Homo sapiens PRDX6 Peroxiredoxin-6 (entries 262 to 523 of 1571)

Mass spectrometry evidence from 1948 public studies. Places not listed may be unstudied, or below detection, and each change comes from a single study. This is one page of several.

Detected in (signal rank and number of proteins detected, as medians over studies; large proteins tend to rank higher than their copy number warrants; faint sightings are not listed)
- skeletal muscle [#82 of 2100 (17 studies, middle half 79 to 94)]
- bone marrow [#110 of 3800 (2 studies, 85 to 140)]
- cerebral organoids [#130 of 5400 (9 studies, middle half 110 to 160)]
- A549 cells (Homo sapiens with Influenza A virus) [#150 of 7100 (4 studies, 62 to 980)]
- tear fluid [#82 of 2100 (8 studies, middle half 74 to 93)]
- semen [#64 of 1300 (2 studies, 22 to 100)]
- RD cells [#160 of 7700 (2 studies, 51 to 260)]
- left ventricle [#130 of 5000 (5 studies, 61 to 140)]
- patient-derived glioblastoma cells [#120 of 4100 (1 study)]
- vertebra bone marrow [#130 of 5400 (1 study)]
- peripheral blood leukocytes [#120 of 4100 (1 study)]
- DLD-1 cells [#120 of 4200 (8 studies, middle half 110 to 140)]
- endometrial stromal cells [#65 of 1300 (1 study)]
- SNU-387 cells [#150 of 6300 (2 studies, 63 to 230)]
- dorsolateral prefrontal cortex [#99 of 2800 (1 study)]
- mature monocyte-derived dendritic cells (Homo sapiens with human herpesvirus 1) [#110 of 3800 (1 study)]
- lung tumor [#130 of 4700 (5 studies, 50 to 240)]
- HEK293A cells [#120 of 4400 (1 study)]
- LS180 cells [#190 of 11000 (1 study)]
- myoblasts (Homo sapiens with Zika virus) [#110 of 3300 (1 study)]
- N/TERT keratinocytes [#130 of 4700 (1 study)]
- LNCaP AI cells [#150 of 6700 (1 study)]
- UMRC-2 cells [#92 of 2400 (1 study)]
- peripheral blood leukemia cells [#140 of 5600 (3 studies, 120 to 250)]
- 3D intestinal model (Homo sapiens with Entamoeba histolytica) [#66 of 1200 (1 study)]
- brain organoids (Homo sapiens with Oropouche virus) [#140 of 5200 (1 study)]
- DAOY cells [#150 of 5900 (2 studies, 29 to 260)]
- NLF cells [#110 of 3600 (1 study)]
- articular chondrocytes [#120 of 4000 (2 studies, 59 to 180)]
- MD55A3 cells [#170 of 7700 (1 study)]
- OCI-AML3 cells [#120 of 4300 (3 studies, 120 to 180)]
- jaw bone [#26 of 190 (1 study)]
- SET-2 cells [#150 of 5900 (1 study)]
- pancreatic duct-like organoids [#140 of 5200 (2 studies, 87 to 190)]
- SW480 cells [#150 of 6500 (9 studies, middle half 100 to 270)]
- dermal lymphatic endothelial cells [#130 of 4600 (1 study)]
- umbilical vein endothelial cells [#120 of 4100 (6 studies, 71 to 320)]
- Burkitt lymphoma tumor [#130 of 4900 (1 study)]
- HUVEC [#150 of 6000 (7 studies, 78 to 510)]
- jejunal mucosa [#160 of 6400 (1 study)]
- intervertebral disc (Homo sapiens with Mycobacterium tuberculosis) [#72 of 1400 (1 study)]
- thyroid gland [#120 of 4000 (3 studies, 43 to 130)]
- LPS141 cells [#160 of 6600 (1 study)]
- endothelial colony forming cells [#180 of 8300 (1 study)]
- perirhinal cortex [#140 of 4900 (1 study)]
- JSQ-3 cells [#110 of 3300 (1 study)]
- MelJuSo cells [#140 of 5000 (2 studies, 77 to 200)]
- cerebral cortex [#130 of 4600 (6 studies, 48 to 300)]
- VL-17A cells [#150 of 6100 (1 study)]
- cardiac fibroblasts [#110 of 3200 (2 studies, 99 to 120)]
- LS174T cells [#140 of 4700 (2 studies, 110 to 160)]
- ECRF24 cells [#110 of 3300 (1 study)]
- OCI-AML2 cells [#140 of 5200 (2 studies, 110 to 180)]
- OCI-AML5 cells [#150 of 5900 (1 study)]
- EOL-1 cells [#150 of 5900 (1 study)]
- lymph node [#90 of 2000 (1 study)]
- skeletal muscle myotubes [#120 of 3400 (2 studies, 110 to 120)]
- neural stem cell spheroids [#100 of 2600 (1 study)]
- synovial fibroblasts [#130 of 4100 (2 studies, 110 to 150)]
- trophoblast stem cells [#150 of 5200 (2 studies, 56 to 240)]
- cartilage chondrocytes [#110 of 3100 (1 study)]
- MOLM-13 cells [#140 of 4800 (4 studies, 57 to 230)]
- memory T cells [#150 of 5500 (1 study)]
- bone marrow mesenchymal progenitor cells [#120 of 3500 (1 study)]
- MEG-01 cells [#180 of 7300 (2 studies, 49 to 300)]
- HCT116 cells [#150 of 5100 (34 studies, middle half 120 to 180)]
- THP-1 macrophages [#120 of 3200 (11 studies, middle half 82 to 200)]
- HFFF2 cells [#170 of 6700 (1 study)]
- Kasumi-1 cells [#140 of 4500 (3 studies, 95 to 170)]
- cervical squamous cell carcinoma cells [#170 of 6300 (1 study)]
- prostate [#100 of 2500 (5 studies, 67 to 430)]
- SW48 cells [#120 of 3400 (1 study)]
- NCI-H1568 cells [#180 of 7200 (1 study)]
- Mono-Mac-6 cells [#160 of 6000 (1 study)]
- AGS cells [#150 of 5300 (3 studies, 77 to 180)]
- medulloblastoma tumor [#190 of 8300 (1 study)]
- OVCAR-3 cells [#180 of 7300 (3 studies, 99 to 310)]
- A1847 cells [#140 of 4400 (1 study)]
- aortic endothelial cells [#170 of 6100 (2 studies, 72 to 260)]
- peripheral nerve [#45 of 450 (1 study)]
- glioblastoma [#120 of 3400 (8 studies, middle half 81 to 190)]
- NCI-H2030 cells [#160 of 5600 (2 studies, 55 to 260)]
- kidney tubular epithelial cells [#200 of 9200 (1 study)]
- MDA-MB-468 cells [#160 of 5600 (5 studies, 65 to 240)]
- mature monocyte-derived dendritic cells [#130 of 3800 (1 study)]
- PLB-985 cells [#160 of 5900 (1 study)]
- HAP1 cells [#180 of 7000 (12 studies, middle half 140 to 390)]
- cardiac organoids [#160 of 5200 (2 studies, 120 to 200)]
- SUM159PT cells [#160 of 5600 (6 studies, 85 to 450)]
- T-ALL cells [#150 of 4800 (2 studies, 140 to 160)]
- bone marrow leukemic blasts [#100 of 2200 (1 study)]
- HPAF-II cells [#110 of 2700 (3 studies, 41 to 220)]
- WM239A cells [#180 of 7200 (1 study)]
- heart left ventricle [#120 of 3100 (5 studies, 80 to 160)]
- Capan-2 cells [#110 of 2400 (3 studies, 78 to 150)]
- placenta [#87 of 1600 (3 studies, 48 to 170)]
- myocardium [#120 of 2800 (1 study)]
- HUVEC-CS cells [#170 of 5900 (1 study)]
- MM.1S cells [#160 of 5600 (8 studies, middle half 130 to 300)]
- colon [#140 of 4300 (9 studies, middle half 110 to 350)]
- JeKo-1 cells [#160 of 5500 (1 study)]
- fibroblasts [#170 of 5700 (6 studies, 43 to 790)]
- pancreatic islets [#150 of 4700 (3 studies, 120 to 480)]
- HMEC-1 cells [#130 of 3300 (1 study)]
- tumor pericytes [#160 of 5600 (1 study)]
- colon mucosa [#140 of 3700 (4 studies, 110 to 160)]
- SKOV3-IP1 cells [#180 of 6300 (1 study)]
- jejunal enterocytes [#170 of 6200 (1 study)]
- iPSC-derived astrocytes [#180 of 6800 (4 studies, 33 to 290)]
- SW1463 cells [#210 of 8600 (1 study)]
- KGN cells [#140 of 4100 (3 studies, 120 to 180)]
- right atrium [#160 of 5200 (2 studies, 84 to 240)]
- HGEK-16 gingival keratinocytes (Homo sapiens with Aggregatibacter aphrophilus) [#130 of 3300 (1 study)]
- monocyte-derived mature dendritic cells (Homo sapiens with Human alphaherpesvirus 1) [#140 of 3900 (1 study)]
- liver sinusoidal endothelial cells [#180 of 6800 (1 study)]
- NCI-H23 cells [#160 of 5400 (2 studies, 95 to 230)]
- cardiac microtissue [#130 of 3300 (1 study)]
- ocular surface [#89 of 1600 (1 study)]
- intestinal epithelial cell monolayers [#160 of 5500 (1 study)]
- HGEK-16 gingival keratinocytes (Homo sapiens with Aggregatibacter actinomycetemcomitans) [#130 of 3300 (1 study)]
- high-grade glioma [#130 of 3500 (2 studies, 89 to 180)]
- paraganglioma [#130 of 3500 (1 study)]
- AML blasts [#170 of 5800 (2 studies, 110 to 230)]
- colorectal adenoma [#160 of 5200 (2 studies, 140 to 180)]
- infrarenal aorta [#110 of 2300 (1 study)]
- monocyte-derived mature dendritic cells [#140 of 3900 (1 study)]
- monocyte-derived mature dendritic cells (Homo sapiens with Human alphaherpesvirus 2) [#140 of 3900 (1 study)]
- epithelial cells [#120 of 2900 (1 study)]
- menstrual blood-derived mesenchymal stem cells [#81 of 1300 (1 study)]
- HGEK-16 gingival keratinocytes (Homo sapiens with Aggregatibacter aphrophilus with Aggregatibacter actinomycetemcomitans) [#130 of 3300 (1 study)]
- HL-60 cells [#150 of 4600 (6 studies, 100 to 670)]
- mature monocyte-derived dendritic cells (Homo sapiens with human herpesvirus 2) [#140 of 3800 (1 study)]
- right atrial appendage [#140 of 3900 (1 study)]
- breast [#110 of 2300 (6 studies, 53 to 320)]
- hCMEC/D3 cells [#170 of 5500 (2 studies, 89 to 250)]
- CFPAC-1 cells [#110 of 2200 (2 studies)]
- CD34+ bone marrow cells [#150 of 4100 (1 study)]
- myoblasts [#120 of 2700 (2 studies, 91 to 140)]
- thyroid [#100 of 1900 (3 studies, 89 to 270)]
- lung [#130 of 3100 (11 studies, middle half 92 to 210)]
- glomerulus [#93 of 1600 (6 studies, 32 to 130)]
- colon submucosa/wall [#130 of 3000 (1 study)]
- HBEC3-KT cells [#160 of 4600 (1 study)]
- BEAS-2B cells [#120 of 2500 (3 studies, 66 to 130)]
- pancreas [#140 of 3600 (6 studies, 120 to 360)]
- SK-N-SH cells (Homo sapiens with West Nile virus) [#130 of 3200 (1 study)]
- Hs 766T cells [#110 of 2400 (2 studies, 110 to 120)]
- HGEK-16 gingival keratinocytes [#130 of 3100 (1 study)]
- Ewing sarcoma xenograft tumors (Homo sapiens with Mus musculus) [#180 of 5600 (1 study)]
- U2OS cells [#160 of 4800 (20 studies, middle half 140 to 260)]
- SW620 cells [#170 of 5000 (6 studies, 100 to 570)]
- U-87 MG cells [#170 of 5200 (4 studies, 100 to 360)]
- organotypic epidermis [#190 of 6700 (1 study)]
- cerebellum [#140 of 3700 (5 studies, 70 to 290)]
- SQ20B cells [#140 of 3200 (1 study)]
- sperm [#120 of 2600 (9 studies, middle half 40 to 120)]
- nasal epithelium ALI culture [#160 of 4300 (1 study)]
- CD3+ T cells [#130 of 3100 (1 study)]
- olfactory mucosa [#140 of 3300 (1 study)]
- granulosa cells [#150 of 4000 (4 studies, 54 to 210)]
- enteroids [#190 of 6300 (1 study)]
- amygdala [#100 of 1700 (1 study)]
- 2102Ep cells [#140 of 3200 (1 study)]
- colorectal tumor [#150 of 4000 (5 studies, 76 to 260)]
- iPSC-derived dopaminergic neurons [#230 of 8800 (1 study)]
- HPAC cells [#120 of 2400 (3 studies, 79 to 310)]
- HT-29 cells [#210 of 7100 (6 studies, 33 to 2200)]
- hair shaft [#51 of 440 (3 studies, 43 to 73)]
- SK-N-BE(2) cells [#200 of 6600 (2 studies, 190 to 200)]
- HCCLM3 cells [#190 of 5800 (1 study)]
- soleus muscle [#170 of 4700 (2 studies, 35 to 300)]
- SiHa cells (Homo sapiens with Human papillomavirus type 16) [#150 of 3900 (1 study)]
- lymph node perfusate [#95 of 1500 (1 study)]
- astrocytes (Homo sapiens with Severe acute respiratory syndrome coronavirus 2) [#180 of 5600 (1 study)]
- skeletal muscle fibers [#120 of 2200 (7 studies, 67 to 350)]
- femoral artery [#150 of 3600 (1 study)]
- LOUCY cells [#150 of 3600 (1 study)]
- SCC61 cells [#140 of 3300 (1 study)]
- LN-229 cells [#110 of 2000 (2 studies, 84 to 140)]
- occipital cortex [#150 of 3800 (1 study)]
- coronary artery smooth muscle cells [#150 of 3600 (2 studies, 130 to 170)]
- hippocampus [#160 of 4100 (4 studies, 53 to 360)]
- pancreatic β-like cell spheroids [#120 of 2400 (1 study)]
- nasal epithelium ALI culture (Homo sapiens with Severe acute respiratory syndrome coronavirus 2) [#160 of 4300 (1 study)]
- melanoma [#220 of 7300 (3 studies, 43 to 240)]
- ACHN cells [#150 of 3400 (1 study)]
- ovary [#150 of 3600 (2 studies, 140 to 160)]
- TT cells [#230 of 8100 (1 study)]
- PL-21 cells [#190 of 5700 (1 study)]
- prefrontal cortex [#100 of 1600 (3 studies, 46 to 380)]
- Hep3B2.1-7 cells [#210 of 6600 (1 study)]
- tonsil [#150 of 3600 (2 studies, 120 to 180)]
- mammary xenograft tumor (Homo sapiens with Mus musculus) [#230 of 8100 (1 study)]
- meningioma [#84 of 1100 (3 studies, 41 to 88)]
- Ishikawa cells [#190 of 5400 (2 studies, 160 to 220)]
- prostate cancer cells [#170 of 4500 (4 studies, 40 to 830)]
- vestibular schwannoma [#60 of 530 (1 study)]
- Panc 10.05 cells [#190 of 5500 (1 study)]
- hematopoietic stem cells [#150 of 3500 (1 study)]
- mural thrombus [#110 of 1700 (1 study)]
- premotor cortex [#160 of 3700 (1 study)]
- NCI-H929 cells [#240 of 8500 (1 study)]
- hippocampal graft (Homo sapiens with Mus musculus) [#230 of 7600 (1 study)]
- U251 cells [#190 of 5400 (3 studies, 130 to 280)]
- SK-N-BE(2) cells (Homo sapiens with Human alphaherpesvirus 3) [#200 of 5600 (1 study)]
- SK-N-SH cells (Homo sapiens with Japanese encephalitis virus) [#150 of 3200 (1 study)]
- OVCAR-8 cells [#200 of 6000 (3 studies, 100 to 670)]
- gingival crevicular fluid (Homo sapiens with microbial community) [#130 of 2500 (1 study)]
- MDA-MB-231-LM2 cells [#200 of 5600 (1 study)]
- Huh7 cells [#220 of 6500 (14 studies, middle half 130 to 340)]
- esophageal epithelium [#130 of 2500 (1 study)]
- SK-HEP-1 cells [#160 of 3600 (1 study)]
- upper respiratory tract swabs (Homo sapiens with Severe acute respiratory syndrome coronavirus 2) [#93 of 1200 (1 study)]
- ALL-SIL cells [#150 of 3300 (1 study)]
- Panc-1 cells [#200 of 5300 (7 studies, 64 to 260)]
- RD cells (Homo sapiens with Enterovirus A71) [#140 of 2600 (1 study)]
- buccal epithelial cells [#57 of 440 (1 study)]
- NB4 cells [#190 of 4900 (2 studies, 160 to 220)]
- germinal vesicle oocytes [#210 of 6000 (1 study)]
- pancreatic tumor [#190 of 5100 (4 studies, 150 to 260)]
- A673 cells [#210 of 5900 (2 studies, 110 to 310)]
- 2-cell embryo [#210 of 6100 (1 study)]
- macrophages [#160 of 3600 (2 studies, 75 to 250)]
- MV4-11 cells [#220 of 6300 (6 studies, 94 to 300)]
- C1R cells [#130 of 2200 (1 study)]
- synovial membrane [#230 of 7000 (1 study)]
- BT-20 cells [#220 of 6000 (2 studies, 41 to 390)]
- DKFZ-BT66 cells [#210 of 5700 (1 study)]
- nasopharyngeal swab (Homo sapiens with Severe acute respiratory syndrome coronavirus 2) [#28 of 100 (1 study)]
- MDA-MB-231 cells [#180 of 4100 (40 studies, middle half 140 to 250)]
- stem cell-derived cerebral organoids [#210 of 5600 (1 study)]
- Caki-1 cells [#130 of 2200 (3 studies, 82 to 170)]
- SK-N-SH cells [#160 of 3300 (1 study)]
- HFFF-TERT fibroblasts [#230 of 6900 (2 studies, 220 to 240)]
- A549 cells [#220 of 6200 (33 studies, middle half 130 to 380)]
- SK-MEL-28 cells [#230 of 7000 (2 studies, 180 to 290)]
- alveolar type 2 epithelial cells [#140 of 2600 (1 study)]
- muscle-tendon tissue [#150 of 3000 (1 study)]
- ovarian clear cell carcinoma cells [#220 of 6100 (1 study)]
- temporal lobe [#170 of 3800 (1 study)]
- AML cells [#220 of 6000 (3 studies, 53 to 290)]
- seminal plasma [#61 of 460 (2 studies, 26 to 96)]
- U1 cells (Homo sapiens with Human immunodeficiency virus 1) [#230 of 6400 (1 study)]
- differentiated neural progenitor cells [#220 of 5900 (1 study)]
- U-937 cells [#200 of 4900 (7 studies, 140 to 550)]
- Huh-7 Lunet cells [#150 of 2700 (1 study)]
- iPSC-derived macrophages [#190 of 4500 (4 studies, 42 to 270)]
- epiretinal membrane [#97 of 1200 (1 study)]
- SK-BR-3 cells [#210 of 5600 (3 studies, 80 to 350)]
- fibroblasts (Homo sapiens with human cytomegalovirus) [#230 of 6600 (1 study)]
- HFFF-TERT fibroblasts (Homo sapiens with Vaccinia virus) [#240 of 6900 (2 studies, 220 to 260)]
- HPDE cells [#140 of 2500 (1 study)]
- B-ALL cells [#120 of 1800 (1 study)]
- pancreatic stellate cells [#150 of 2600 (2 studies)]
- hepatic stellate cells [#230 of 6400 (1 study)]
- BLM cells [#260 of 7700 (1 study)]
- triple-negative breast cancer cells [#140 of 2300 (1 study)]
- stratum corneum [#170 of 3500 (1 study)]
- aortic valve [#180 of 3800 (1 study)]
- coronary artery endothelial cells [#180 of 3900 (4 studies, 120 to 190)]
- HaCaT cells [#140 of 2300 (10 studies, middle half 110 to 180)]
- HT-1080 cells [#210 of 5000 (5 studies, 120 to 290)]